== Alpha-1,3/1,6-mannosyltransferase ALG2 (alg2), Danio rerio ==

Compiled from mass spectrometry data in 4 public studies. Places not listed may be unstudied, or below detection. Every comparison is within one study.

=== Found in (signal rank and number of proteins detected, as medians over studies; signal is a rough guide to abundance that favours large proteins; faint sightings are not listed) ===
  larval trunk: rank 51 of 5700 (1 study)
  embryo: rank 1600 of 3800 (1 study)
  PAC2 cells: rank 3100 of 6400 (1 study)
  liver: rank 3500 of 5200 (1 study)